# prmt-5 (Protein arginine N-methyltransferase 5), Caenorhabditis elegans [P46580]

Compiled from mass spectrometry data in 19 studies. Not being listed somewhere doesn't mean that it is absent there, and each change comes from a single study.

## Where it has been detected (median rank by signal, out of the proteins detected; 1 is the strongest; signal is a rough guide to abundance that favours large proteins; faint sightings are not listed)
young adult — rank 1200 of 5200 (2 studies, 690 to 1700)
adult worm — rank 860 of 2100 (1 study)
whole body — rank 1800 of 5200 (5 studies, 1600 to 3200)
L4 larva — rank 2000 of 6000 (1 study)
gonad — rank 1300 of 2500 (1 study)
whole animal — rank 1900 of 4700 (4 studies, 1300 to 2500)
whole organism — rank 2200 of 4500 (5 studies, 710 to 2600)
gravid adult — rank 2200 of 3400 (1 study)

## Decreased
ufd-3 mutant vs wild type, in whole Caenorhabditis elegans worms: 1.5-fold (n=3)

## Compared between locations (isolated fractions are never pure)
gonad vs intestine, tissue pooled from five worms, in Caenorhabditis elegans: 6.4-fold higher (n=4)